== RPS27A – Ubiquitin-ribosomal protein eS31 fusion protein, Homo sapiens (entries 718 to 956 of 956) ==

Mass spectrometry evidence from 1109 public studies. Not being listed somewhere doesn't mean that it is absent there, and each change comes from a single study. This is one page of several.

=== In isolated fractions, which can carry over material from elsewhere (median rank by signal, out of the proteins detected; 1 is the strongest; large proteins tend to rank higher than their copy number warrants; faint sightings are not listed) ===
  skin, amyloid fibril extract  no. 56 of 1900 (1 study)
  Huh7 cells, polysomes  no. 41 of 990 (1 study)
  cerebral cortex, microvessels  no. 110 of 6100 (1 study)
  liver, microsomes  no. 87 of 3800 (1 study)
  Huh7 cells, polysomes (Homo sapiens with Poliovirus)  no. 45 of 990 (1 study)
  glomerulus, extracellular matrix-enriched fraction  no. 48 of 1100 (1 study)
  natural killer cells, extracellular vesicles  no. 39 of 700 (1 study)
  mesenchymal stromal cells, extracellular vesicles  no. 70 of 2200 (1 study)
  lung, extracellular vesicles  no. 65 of 1800 (1 study)
  HNSCC cell lines, culture medium  no. 84 of 3000 (1 study)
  fetal cortex cerebroids, insoluble extracellular matrix fraction  no. 77 of 2500 (1 study)
  H522 cells, culture medium  no. 55 of 1300 (1 study)
  Jurkat cells, SMA-resistant membranes  no. 60 of 1500 (1 study)
  K562 cells, SMA-resistant membranes  no. 43 of 710 (1 study)
  NALM-6 cells, SMA-resistant membranes  no. 42 of 580 (1 study)
  A549 cells, culture medium  no. 66 of 1400 (1 study)
  keratinocytes, culture medium  no. 63 of 1200 (1 study)
  T24 cells, extracellular matrix  no. 56 of 880 (1 study)
  SK-BR-3 cells, membranes  no. 94 of 2500 (1 study)
  breast fibroblasts, extracellular vesicles  no. 67 of 1100 (1 study)
  engineered vascular tissue, ECM-enriched extract (guanidine)  no. 180 of 7800 (1 study)
  kidney organoids, cellular fraction  no. 130 of 4100 (1 study)
  retina, extracellular vesicles  no. 73 of 1300 (1 study)
  MOLM-13 cells, mitochondria  no. 96 of 2100 (1 study)
  appendix, lysosome-enriched fraction  no. 98 of 2100 (1 study)
  MCF-7 cells, extracellular vesicles  no. 100 of 2400 (2 studies, 82 to 130)
  regulatory T cells, extracellular vesicles  no. 63 of 840 (1 study)
  RKO cells, culture medium  no. 100 of 2200 (1 study)
  Jurkat cells, extracellular vesicles  no. 88 of 1600 (1 study)
  fetal cortex cerebroids, soluble ECM fraction  no. 120 of 2800 (1 study)
  MDA-MB-468 cells, culture medium  no. 110 of 2400 (1 study)
  middle frontal gyrus, membranes  no. 92 of 1700 (1 study)
  breast adipose tissue, extracellular vesicles  no. 110 of 2300 (1 study)
  liver, low-speed pellet  no. 140 of 3600 (1 study)
  seminal plasma, extracellular vesicles  no. 110 of 2200 (1 study)
  MIA PaCa-2 cells, culture medium  no. 120 of 2600 (1 study)
  Caco-2 cells, membranes  no. 130 of 2600 (1 study)
  endometrial tumor, extracellular vesicles  no. 74 of 900 (1 study)
  engineered vascular tissue, soluble extract  no. 230 of 8100 (1 study)
  HBEC34-KT cells, culture medium  no. 180 of 5000 (1 study)
  SW1573 cells, culture medium  no. 79 of 970 (1 study)
  CD8+ T cells, extracellular vesicles  no. 61 of 580 (1 study)
  MDA-MB-231 cells, culture medium  no. 120 of 2300 (2 studies, 54 to 190)
  HUVEC, extracellular vesicles (Homo sapiens with Zika virus)  no. 68 of 660 (1 study)
  brain microvascular endothelial cells, culture medium  no. 110 of 1700 (1 study)
  PANC-1 cells, culture medium  no. 140 of 2800 (1 study)
  J82 cells, extracellular matrix  no. 56 of 430 (1 study)
  MEG-01 cells, secretome  no. 130 of 2300 (1 study)
  PNT2 cells, membranes  no. 150 of 3000 (1 study)
  CD4+ T cells, extracellular vesicles  no. 87 of 1000 (1 study)
  BJAB cells, cell surface  no. 85 of 940 (1 study)
  BJ fibroblasts, protein aggregates  no. 110 of 1500 (1 study)
  fibroblasts, nucleus (Homo sapiens with Murine respirovirus)  no. 250 of 6600 (1 study)
  3D bone model, culture medium  no. 150 of 2300 (1 study)
  fibroblasts, cytosol  no. 240 of 6100 (1 study)
  fibroblasts, organelles  no. 260 of 6700 (1 study)
  fibroblasts, mitochondria  no. 150 of 2300 (1 study)
  fibroblasts, organelles (Homo sapiens with Murine respirovirus)  no. 260 of 6700 (1 study)
  MDA-MB-231 cells, mitochondria  no. 150 of 2100 (1 study)
  cerebral cortex, sarkosyl-insoluble fraction  no. 140 of 1800 (1 study)
  fibroblasts, virions (human cytomegalovirus with Homo sapiens)  no. 65 of 400 (1 study)
  UM-UC-3 cells, extracellular matrix  no. 84 of 650 (1 study)
  fibroblasts, cytosol (Homo sapiens with Murine respirovirus)  no. 260 of 5900 (1 study)
  substantia nigra pars compacta, neuromelanin granules  no. 120 of 1200 (1 study)
  fibroblasts, nucleus  no. 280 of 6600 (1 study)
  SW1353 cells, ribosomes  no. 67 of 360 (1 study)
  coronary artery endothelial cells, nucleus  no. 120 of 1200 (1 study)
  Expi293F cells, ribosomes  no. 75 of 410 (1 study)
  BxPC-3 cells, extracellular vesicles (Homo sapiens with Rattus norvegicus)  no. 120 of 960 (1 study)
  HPDE6-C7 cells, cell-derived extracellular matrix  no. 96 of 570 (1 study)
  bone marrow mesenchymal stromal cells, culture medium  no. 180 of 1900 (1 study)
  glomerulus, cellular fraction  no. 200 of 2300 (1 study)
  MHCCLM3 cells, extracellular vesicles  no. 160 of 1500 (1 study)
  platelets, secretome  no. 190 of 1900 (1 study)
  articular cartilage explants, culture medium  no. 94 of 460 (1 study)
  MHCC97L cells, extracellular vesicles  no. 170 of 1500 (1 study)
  HEK293T cells, culture medium  no. 180 of 1600 (1 study)
  lung microvascular endothelial cells, culture medium  no. 79 of 300 (1 study)
  HEK293 cells, chromatin  no. 320 of 4500 (1 study)
  skin, cellular extract  no. 180 of 1500 (1 study)
  HEK293T cells, REEP5-positive ER membrane vesicles  no. 300 of 3700 (1 study)
  stem cells from human exfoliated deciduous teeth, culture medium  no. 230 of 2100 (1 study)
  dental pulp stem cells, culture medium  no. 240 of 2300 (1 study)
  blood plasma, perchloric acid-soluble fraction  no. 130 of 660 (1 study)
  virions (Human betaherpesvirus 5 with Homo sapiens)  no. 260 of 2800 (1 study)
  HepG2 cells, culture medium  no. 170 of 1100 (1 study)
  T47D cells, mitochondria  no. 240 of 2100 (1 study)
  kidney tubulointerstitium, cellular fraction  no. 240 of 2000 (1 study)
  bronchoalveolar lavage fluid, depleted of abundant proteins  no. 220 of 1700 (1 study)
  pancreatic stellate cells, culture medium  no. 250 of 2100 (1 study)
  keratinocytes, integrin adhesion complexes  no. 210 of 1500 (1 study)
  pancreatic ductal adenocarcinoma cells, secretome  no. 320 of 3100 (1 study)
  aortic valve, core matrisome extract  no. 160 of 740 (1 study)
  Ewing sarcoma xenograft tumors, plasma membrane (Homo sapiens with Mus musculus)  no. 270 of 1800 (1 study)
  subventricular zone, extracellular matrix  no. 170 of 700 (1 study)
  JEG-3 cells, extracellular vesicles (Homo sapiens with Zika virus)  no. 260 of 1600 (1 study)
  HEK293 cells, nucleoplasm  no. 380 of 3400 (1 study)
  hTERT-RPE1 cells, culture medium  no. 150 of 540 (1 study)
  JEG-3 cells, extracellular vesicles  no. 280 of 1600 (1 study)
  HL-60 cells, nucleus  no. 250 of 1300 (1 study)
  BxPC-3 cells, culture medium  no. 350 of 2600 (1 study)
  primary NK cells, extracellular vesicles  no. 290 of 1700 (1 study)
  HEK293F cells, cytoplasm  no. 560 of 5700 (1 study)
  brain microvascular endothelial cells, extracellular vesicles  no. 330 of 1500 (3 studies, 34 to 720)
  PC-3 cells, membranes  no. 570 of 4600 (1 study)
  HCT116 cells, membranes  no. 470 of 3100 (2 studies, 340 to 600)
  fetal cortex cerebroids, cellular CHAPS-soluble fraction  no. 500 of 2700 (1 study)
  HCT116 cells, mitochondria  no. 410 of 1900 (2 studies, 44 to 780)
  breast cancer cell lines, culture medium  no. 370 of 1500 (1 study)
  HEK293T cells, microsomes  no. 810 of 6400 (1 study)
  liver, RIPA-soluble fraction  no. 480 of 2200 (1 study)
  Huh7 cells, nucleus  no. 680 of 4200 (1 study)
  MCF-12F cells, mitochondria  no. 480 of 2100 (1 study)
  HCT116 cells, culture medium  no. 530 of 2500 (1 study)
  HCT116 cells, cytoplasm  no. 600 of 3000 (2 studies, 460 to 740)
  HCT116 cells, nucleus  no. 700 of 2500 (2 studies, 680 to 710)
  iPSC-derived cortical neurons, insoluble fraction  no. 810 of 3200 (1 study)
  HEK293F cells, nucleus  no. 1100 of 5100 (1 study)
  retinal pigment epithelium, mitochondria-enriched fraction  no. 1100 of 4100 (1 study)
  pancreatic cancer cell lines, cell surface  no. 1000 of 3600 (1 study)
  metastatic melanoma tissue, extracellular vesicles  no. 1400 of 6000 (1 study)

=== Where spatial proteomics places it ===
  high-density nucleosol, including ribosome  HCC827 cells, MCF7 cells, NCI-H322 cells, U251 cells
  nucleus  NCI-H1975 cells, NCI-H2009 cells, HCT116 cells

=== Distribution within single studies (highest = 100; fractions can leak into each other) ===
  neural progenitor cells 100, induced pluripotent stem cells 65, cortical neurons 48
  SU.86.86 cells 100, KYSE-270 cells 67, COR-L24 cells 53, TT cells 39
  PLC/PRF/5 cells 100, HepG2 cells 70, HuH-6 cells 70, HLF cells 67, down to SNU-387 cells 8
  SW1990 cells 100, AsPC-1 cells 63, HPAC cells 62, PANC-1 cells 58, down to MIA PaCa-2 cells 49
  PLC/PRF/5 cells 100, HepG2 cells 71, Huh-6 cells 70, HLF cells 67, down to PH5CH-LTm cells 8
  pancreatic stellate cells 100, PANC-1 cells 49, PANC-1 and stellate cell co-culture 48
  fractions of neural stem cells: cytosol 100, whole 83, nucleus 34
  fractions of DiFi cells: extracellular vesicles 100, heavy extracellular vesicles 50, non-vesicular fraction 10
  fractions of HEK293T cells: REEP5-positive ER membrane vesicles 100, microsomes 32, whole 22
  fractions of HEK293T cells: microsomes 100, SEC61b-positive ER membrane vesicles 78, whole 53
  fractions of MDA-MB-231 cells: small extracellular vesicles 100, blebbisomes 59, large extracellular vesicles 56, motile vesicles 47

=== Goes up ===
  human A375 melanoma cells; CR-1-31-B (10 nM, 36 h) vs DMSO: 1.5× (n=4)
  primary B cells isolated from human peripheral blood and cultured; EBV infection (4 days) vs uninfected: 1.8× (n=3)
  primary B cells isolated from human peripheral blood and cultured; EBV infection (7 days) vs uninfected: 1.7× (n=3)
  primary B cells isolated from human peripheral blood and cultured; EBV infection (14 days) vs uninfected: 1.8× (n=3)
  primary B cells isolated from human peripheral blood and cultured; EBV infection (28 days) vs uninfected: 1.6× (n=3)
  10-week cortical organoids differentiated from human induced pluripotent stem cells vs human induced pluripotent stem cells (UCLiOO017-A-1 line); cortical organoids (IDMA medium) vs undifferentiated iPSCs: 1.6× (n=3)
  FACS-sorted erythroid cells from in vitro differentiation of human CD34+ hematopoietic stem and progenitor cells; orthochromatic stage vs polychromatophilic stage: 1.5× (n=4)
  urea-soluble insoluble fraction of human HEK293 cells transfected with huntingtin exon 1 constructs; Httex1 72Q vs Httex1 16Q: 9.6× (n=3)
  urea-soluble insoluble fraction of human HEK293 cells transfected with huntingtin exon 1 constructs; Httex1 72Q-GFP vs GFP alone: 6.5× (n=3)
  human HT-1080 fibrosarcoma cells; elesclomol with CuCl2 vs vehicle (DMSO): 2.5× (n=3)
  human hiPSC-derived Ngn2-induced neurons vs human hiPSCs; Ngn2-induced neurons (18 days) vs hiPSCs: 1.5× (n=2)
  H9 human embryonic stem cells differentiating into induced neurons by NGN2 induction; day 8 vs day 0 of neuronal differentiation: 1.5× (n=2)
  H9 human embryonic stem cells differentiating into induced neurons by NGN2 induction; day 10 vs day 0 of neuronal differentiation: 1.3× (n=2)
  H9 human embryonic stem cells differentiating into induced neurons by NGN2 induction; day 12 vs day 0 of neuronal differentiation: 1.3× (n=2)
  day-12 induced neurons derived from human H9 embryonic stem cells; CCPG1 loss added to FAM134A/B/C and TEX264 quadruple knockout (quintuple vs quadruple knockout): 2.5× (n=3)
  day-12 induced neurons derived from human H9 embryonic stem cells; ATG12 knockout vs wild type: 5.9× (n=3)
  human KOLF2.1J iPSCs differentiated into neurons in culture; day 3 of neuronal differentiation vs undifferentiated iPSCs: 6.6× (n=5)
  human KOLF2.1J iPSCs differentiated into neurons in culture; day 7 of neuronal differentiation vs undifferentiated iPSCs: 6.3× (n=5)
  human KOLF2.1J iPSCs differentiated into neurons in culture; day 21 of neuronal differentiation vs undifferentiated iPSCs: 3.1× (n=5)
  NP-40-soluble proteins of human K562 cells; heat shock (0 h recovery) vs mock shock: 1.9× (n=3)
  RIPA-soluble protein fraction of human liver tissue; severe alcohol-related hepatitis vs healthy liver: 2× (n=11)
  surgically resected lung tissue from lung adenocarcinoma patients; lung adenocarcinoma vs matched adjacent normal lung: 1.7× (n=22)
  mitochondria isolated from COX4I1-knockout human MOLM-13 leukemia cells; wild-type COX4I1 cDNA vs empty vector: 1.4× (n=3)
  primary human myotubes differentiated in culture from skeletal muscle myoblasts in serum-free medium; IGF1 supplementation vs none, day 5 of differentiation: 1.6× (n=4)
  primary human myotubes differentiated in culture from skeletal muscle myoblasts in serum-free medium; IGF1 supplementation vs none, day 7 of differentiation: 1.5× (n=4)
  primary human myotubes differentiated in culture from skeletal muscle myoblasts in serum-free medium; IGF1 supplementation vs none, day 8 of differentiation: 1.9× (n=4)
  primary human myotubes differentiated in culture from skeletal muscle myoblasts in serum-free medium; IGF1 supplementation vs none, day 9 of differentiation: 1.8× (n=4)
  primary human myotubes differentiated in culture from skeletal muscle myoblasts in serum-free medium; IGF1 supplementation vs none, day 10 of differentiation: 2× (n=4)
  neural progenitor cells differentiated from human induced pluripotent stem cells vs human induced pluripotent stem cells; neural progenitor cells vs pluripotent stem cells: 1.5× (n=6)
  conditioned medium of human pancreatic stellate cells; crenolanib vs PDGFB: 1.6× (n=3)
  chromatin fraction of human U2OS cells; H2O2 (20 min) vs untreated: 1.9× (n=4)
  chromatin fraction of human U2OS cells; H2O2 (60 min) vs untreated: 1.8× (n=4)

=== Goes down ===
  human A549 lung carcinoma cells (lysate); actinomycin D + nutlin-3a vs untreated: 1.7× (n=3)
  cortical neurons differentiated from human induced pluripotent stem cells vs neural progenitor cells differentiated from human induced pluripotent stem cells; neurons vs neural progenitor cells: 2.1× (n=6)
  human neocortex-derived neuroepithelial stem cell cultures; 120 days of differentiation vs undifferentiated stem cells: 1.8× (n=2)
  human gingival fibroblasts cultured in vitro; HSV-1 infection 48 h vs 0 h: 1.7× (n=3)
  human gingival fibroblasts cultured in vitro; HSV-1 infection 72 h vs 0 h: 1.8× (n=3)
  human HEK293T cells; chronic heat stress 39 °C for 4 days vs 37 °C, Hsp90α knockout: 1.6× (n=3)
  human HEK293T cells; MG132 vs DMSO in cysteine-free medium: 1.5× (n=4)
  human induced pluripotent stem cells undergoing hepatogenic differentiation; day 12 of HC3X differentiation vs day 0 undifferentiated: 1.6× (n=4)
  human induced pluripotent stem cells undergoing hepatogenic differentiation; day 20 of HC3X differentiation vs day 0 undifferentiated: 1.6× (n=4)
  polysomes isolated from human Huh7 cells; poliovirus (3 h) vs mock: 3.2× (n=3)
  polysomes isolated from human Huh7 cells; poliovirus (4 h) vs mock: 2.7× (n=3)
  human iPSC-derived NGN2-induced glial-free excitatory neurons (igNeurons) differentiated from iPSCs; 9 days of differentiation vs undifferentiated iPSCs: 3.5× (n=3)
  human iPSC-derived NGN2-induced glial-free excitatory neurons (igNeurons) differentiated from iPSCs; day 40 neurons vs undifferentiated iPSCs: 5.7× (n=3)
  small extracellular vesicles from the supernatant of human iPSC-derived astrocytes; TNFα and IL-1β stimulation (14 days) vs unstimulated: 2.1× (n=5)
  human Ff-I01 iPSCs differentiated into hepatocyte-like cells in 2D culture; day 7 of differentiation vs day 0 iPSCs: 1.6× (n=3)
  human Ff-I01 iPSCs differentiated into hepatocyte-like cells in 2D culture; day 9 of differentiation vs day 0 iPSCs: 1.5× (n=3)
  human Ff-I01 iPSCs differentiated into hepatocyte-like cells in 2D culture; day 11 of differentiation vs day 0 iPSCs: 1.5× (n=3)
  human Ff-I01 iPSCs differentiated into hepatocyte-like cells in 2D culture; day 13 of differentiation vs day 0 iPSCs: 1.7× (n=3); this study has 2 more such comparisons
  human MCF-7 breast cancer cells; 3T3-L1A-derived extracellular vesicles (2 µg/ml, 48 h) vs untreated: 1.6× (n=9)
  human MDA-MB-231 breast cancer cells; palbociclib (7 days) vs DMSO, in serum-containing medium: 1.6× (n=2)
  human MDA-MB-231 breast cancer cells; palbociclib (7 days) vs DMSO, serum-free medium for the last 24 h: 1.4× (n=3)
  primary human myotubes differentiated in culture from skeletal muscle myoblasts in serum-free medium; day 10 vs day 1 of differentiation, without IGF1: 1.9× (n=4)
  human OMM2.5 uveal melanoma cells expressing Cas9 with a doxycycline-inducible CDS2 sgRNA; doxycycline-induced CDS2 knockout vs DMSO vehicle: 1.6× (n=3)
  human PaTu-8902 pancreatic cancer cells; 5 uM brequinar (24 h) vs DMSO: 1.3× (n=3)
  human PaTu-8902 pancreatic cancer cells; 500 nM brequinar (7 days) vs DMSO: 1.4× (n=3)
  human PaTu-8902 pancreatic cancer cells; 5 uM brequinar (7 days) vs DMSO: 1.6× (n=3)
  human SH-SY5Y neuroblastoma cells; retinoic acid in 10% FBS for 6 days vs undifferentiated: 1.5× (n=3)
  human SH-SY5Y neuroblastoma cells; retinoic acid in 3% FBS for 6 days vs undifferentiated: 1.7× (n=3)
  human U1 promonocytic cells latently infected with HIV-1; DON vs untreated: 1.5× (n=3)
  human U1 promonocytic cells latently infected with HIV-1; DON plus prostratin vs untreated: 1.5× (n=3)
  human U937 promonocytic cells; DON vs untreated: 1.7× (n=3)
  human U937 promonocytic cells; DON plus prostratin vs untreated: 1.5× (n=3)
  human UM-Chor1 chordoma cells expressing Cas9; TBXT-inhibiting DARPin D4 vs control DARPin E3_5, both with non-targeting sgRNA: 4.1× (n=3)
  human UM-Chor1 chordoma cells expressing Cas9; TBXT-inhibiting DARPin D4 vs control DARPin E3_5, both with IGFBP3 knockout: 3.7× (n=3)
  human WI-38 fibroblast cells; aging vs control: 1.3×

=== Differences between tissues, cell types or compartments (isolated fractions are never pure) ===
  extracellular vesicles isolated by density gradient from postmortem brain tissue of individuals with Alzheimer's disease; density fraction 4 (endo-lysosomal-enriched EVs) vs fraction 1 (plasma membrane-enriched EVs): 1.8× lower (n=8)
  Homo sapiens CD4+ T cells; nucleus vs cytosol, resting cells: 2.8× lower (n=3)
  Homo sapiens CD4+ T cells; membrane/organelle fraction vs cytosol, resting cells: 3× lower (n=3)
  conditioned medium of human DiFi colorectal cancer cells; exomeres vs extracellular vesicle pellet, 2D culture: 5.7× lower (n=3)
  conditioned medium of human DiFi colorectal cancer cells; supermeres vs extracellular vesicle pellet, 2D culture: 11× lower (n=3)
  conditioned medium of human DiFi colorectal cancer cells; supermeres vs extracellular vesicle pellet, 3D culture: 6.6× lower (n=3)
  conditioned medium of human DiFi colorectal cancer cells grown in a 3D hollow-fiber bioreactor; non-vesicular fraction vs small EVs: 11× lower (n=4)
  Homo sapiens HEK293F cells; nuclear fraction vs cytoplasmic fraction: 2.1× lower (n=4)
  human HEK293T cells expressing cleavable epitope-tagged REEP5; microsomes vs cell lysate: 1.4× higher (n=3)
  human HEK293T cells expressing cleavable epitope-tagged SEC61b; microsomes vs cell lysate: 1.8× higher (n=3)
  sorted cells of the IDH1-mutant astrocytoma-derived line LGG275 after growth factor withdrawal; CD44-negative GLAST-negative oligodendrocyte-like cells vs CD44-positive GLAST-positive astrocyte-like cells: 1.5× higher (n=3)
  extracellular vesicles from human MDA-MB-231 breast cancer cells; MoVes vs small EVs: 2.1× lower (n=3)
  human neural stem cells; nucleus vs whole cell input: 2.4× lower (n=4)
  human neural stem cells; nucleus vs cytosol: 2.9× lower (n=4)
  Homo sapiens; ductal organoids vs exocrine tissue: quantified only in Ductal organoids (n=2)
  Homo sapiens; PC3 vs 22RV1 cells, both vehicle controls in full medium: 2.1× lower (n=2)
  Homo sapiens; RKO cells vs iPSCs: 1.4× higher (n=3)
  human SW480 colorectal cancer cells; small extracellular vesicles vs cell lysate: 1.8× higher (n=3)
  human SW480 colorectal cancer cells; small membrane-bound remnants vs cell lysate: 2.2× lower (n=3)
  human SW620 colorectal cancer cells; large extracellular vesicles vs cell lysate: 1.9× lower (n=3)
  human SW620 colorectal cancer cells; small membrane-bound remnants vs cell lysate: 3.7× lower (n=3)

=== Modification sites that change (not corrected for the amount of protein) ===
  K11 acetylation (P62979): human HAP1 cells; HDAC3 knockout with catalytically inactive HDAC3 vs wild type: 1.3× lower (n=3)
  K152 ubiquitination (diGly remnant on lysine) (P62979): human SH-SY5Y cells; CCNF knockout vs wild type: 1.8× lower (n=4)
  K27 acetylation (P62979): human HAP1 cells; HDAC3 knockout with catalytically inactive HDAC3 vs wild type: 2× lower (n=3)
  K48 ubiquitination (GlyGly-modified lysine) (P62979): human umbilical vein endothelial cells (HUVECs) grown in culture; YODA1 (3 µM, 48 h) vs mock: 6.6× higher (n=3)
  S57 phosphorylation (P62979): human OVCAR5 ovarian cancer cells; cisplatin for 24 h vs untreated, V5-CT45 cells: 1.7× lower (n=4)
  S57 phosphorylation (P62979): human pluripotent stem cells differentiating into cerebral organoids; 8 days vs 0 min of differentiation: 1.4× higher (n=4)
  S65 phosphorylation (P62979): human BE(2)-C MYCN-amplified neuroblastoma cells; MitoQ vs untreated: quantified only in MitoQ (n=3)
  S65 phosphorylation (P62979): human MCF7 breast cancer cells; long-term estrogen-deprived (LTED) vs parental, both serum-starved and unstimulated: 6.2× higher (n=3)
  S65 phosphorylation (P62979): human OE19 oesophageal adenocarcinoma cells; lapatinib (24 h) vs DMSO: 1.9× higher (n=3)
  T12 phosphorylation (P62979): human PANC-1 pancreatic carcinoma cells; vvDD-IL2 vaccinia virus infection vs mock: 1.6× higher (n=4)
  T14 phosphorylation (P62979): human BL-2 Burkitt lymphoma cells; 30 min anti-IgM stimulation vs unstimulated, both with DMSO solvent: 1.6× higher (n=2)
  T14 phosphorylation (P62979): human cardiac myocytes (HCM) in culture; 10% serum (10 min) vs untreated: 5.6× higher (n=4)
  T66 phosphorylation (P62979): human BL-2 Burkitt lymphoma cells; 30 min anti-IgM stimulation vs unstimulated, both with DMSO solvent: 1.6× higher (n=2)
  T66 phosphorylation (P62979): human DLD-1 cells; 10% serum (10 min) vs untreated: 16× higher (n=4)
  T66 phosphorylation (P62979): human OE19 oesophageal adenocarcinoma cells; lapatinib (24 h) vs DMSO: 2× higher (n=3)
  T87 phosphorylation (P62979): human retinal pigment epithelial cells; okadaic acid vs untreated: 1.6× lower (n=3)
  Y59 phosphorylation (P62979): human BL-2 Burkitt lymphoma cells; 30 min anti-IgM stimulation vs unstimulated, both with DMSO solvent: 2.1× higher (n=2)